SMIM11, Small integral membrane protein 11, Homo sapiens

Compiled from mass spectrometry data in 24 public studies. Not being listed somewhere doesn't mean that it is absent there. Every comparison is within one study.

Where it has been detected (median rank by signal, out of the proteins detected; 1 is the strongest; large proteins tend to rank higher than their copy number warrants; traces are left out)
cultured adipocytes; no. 2000 of 6000 (1 study)
OV231 cells; no. 2400 of 7200 (1 study)
OVCAR-3 cells; no. 3000 of 8700 (2 studies, 2200 to 3800)
PEO1 cells; no. 2700 of 6300 (1 study)
OVCAR-8 cells; no. 2600 of 6000 (1 study)
ME-1 cells; no. 2800 of 5800 (1 study)
leukemic stem/progenitor cells; no. 3300 of 7800 (1 study)
SKM-1 cells; no. 3200 of 6000 (1 study)
HL-60 cells; no. 3300 of 5700 (1 study)
dermal fibroblasts; no. 3500 of 6400 (3 studies, 2900 to 4600)
mobilized peripheral blood CD34+ cells; no. 4000 of 8300 (1 study)
U-937 cells; no. 3500 of 5800 (1 study)
OV81.2 cells; no. 3800 of 7200 (1 study)
KG-1 cells; no. 3700 of 6000 (1 study)
SW1463 cells; no. 4600 of 8600 (1 study)
HEL92.1.7 cells; no. 3800 of 5800 (1 study)
SD-1 cells; no. 3800 of 5700 (1 study)
PL-21 cells; no. 3900 of 5700 (1 study)
EOL-1 cells; no. 4000 of 5900 (1 study)
MM1 cells; no. 4100 of 5900 (1 study)
ovarian tumor; no. 5000 of 8900 (1 study)
PSN1 cells; no. 5400 of 8900 (1 study)
PC-3 cells; no. 5800 of 9000 (1 study)
NCI-H660 cells; no. 6300 of 9500 (1 study)

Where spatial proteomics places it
nucleus (UniProt gives membrane); SGBS adipocytes

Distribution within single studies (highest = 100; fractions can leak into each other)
ME-1 cells 100, SKM-1 cells 82, HL-60 cells 69, U-937 cells 62, down to Mono-Mac-6 cells 14
Jurkat cells 100, HEK293T cells 57, SK-N-AS cells 48, CAL-33 cells 34

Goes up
riboflavin-deficient vs 1 µM riboflavin medium, 144 h, in human A375 melanoma cells: 1.8× (n=5)
triple-negative breast tumor vs matched adjacent non-tumor tissue, in surgically resected breast tissue from patients with triple-negative breast cancer: 2.9× (n=9)
chronic heat stress 39 °C for 4 days vs 37 °C, wild type, in human HEK293T cells: 1.5× (n=3)
chronic heat stress 39 °C for 4 days vs 37 °C, Hsp90β knockout, in human HEK293T cells: 1.5× (n=3)
narciclasine (24 h) vs DMSO, in human HMC3 microglial cells: 2.4× (n=3)
Torin2 (24 h) vs DMSO, in human HMC3 microglial cells: 1.9× (n=3)
replicative senescent vs proliferative, both ATP-supplemented, in NP-40-soluble fraction of human IMR90 lung fibroblasts: 1.5× (n=4)
Inflachromene (5 days) vs untreated, in proliferative early-passage human IMR90 lung fibroblasts: 2× (n=3)
tamoxifen-resistant (TAMR) cells with 4-hydroxytamoxifen vs parental cells in normal medium, in human MCF7 breast cancer cells: 1.7× (n=3)
TBXT-inhibiting DARPin D4 vs control DARPin E3_5, both with non-targeting sgRNA, in human UM-Chor1 chordoma cells expressing Cas9: 2× (n=3)

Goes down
14 days of differentiation (PBS) vs undifferentiated, in human neural stem cells differentiated in culture for 14 days vs human neural stem cells in culture: quantified only in undifferentiated (n=3)
iPSC 201B7 vs parental dermal fibroblasts, in human induced pluripotent stem cells 201B7 vs human dermal fibroblasts HDF1388 in culture: 1.8× (n=3)
ONECUT2 induction with doxycycline vs uninduced, in human NCI-H510 small cell lung cancer cells with doxycycline-inducible ONECUT2: 1.5× (n=4)

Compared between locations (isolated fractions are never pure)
primary adipocytes vs stromal vascular fraction, in Homo sapiens: 1.6× higher (n=7)
hiPS cells vs HEK293 cells, both carrying inducible KRAB-dCas9, in Homo sapiens: 3.4× lower (n=3)